Title: Transportin 1 (TNPO1), Chlorocebus sabaeus

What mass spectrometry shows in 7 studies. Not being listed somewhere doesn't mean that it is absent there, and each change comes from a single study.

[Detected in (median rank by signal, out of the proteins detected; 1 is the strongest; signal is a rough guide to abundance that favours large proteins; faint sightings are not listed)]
COS-7 cells; rank 1100 of 7900 (1 study)
Vero E6 cells (Chlorocebus sabaeus with Severe acute respiratory syndrome coronavirus 2); rank 800 of 2900 (6 studies, 370 to 1300)
Vero E6 cells; rank 1300 of 5100 (2 studies, 1200 to 1400)